# IQGAP2 – IQ motif containing GTPase activating protein 2 in Canis lupus

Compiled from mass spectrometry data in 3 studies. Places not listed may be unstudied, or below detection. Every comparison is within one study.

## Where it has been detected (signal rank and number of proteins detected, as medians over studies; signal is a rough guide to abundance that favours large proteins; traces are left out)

- mammary tumor | rank 700 of 2000 (1 study)
- endothelial colony-forming cells | rank 3700 of 7200 (1 study)

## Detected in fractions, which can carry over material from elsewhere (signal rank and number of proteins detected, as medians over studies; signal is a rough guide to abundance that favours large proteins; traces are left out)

- distal colon, mucus | rank 320 of 3600 (1 study)
- proximal colon, mucus | rank 340 of 3200 (1 study)
- cecum, mucus | rank 440 of 2700 (1 study)
- duodenum, mucus | rank 740 of 3300 (1 study)
- ileum, mucus | rank 720 of 3100 (1 study)
- jejunum, mucus | rank 760 of 3500 (1 study)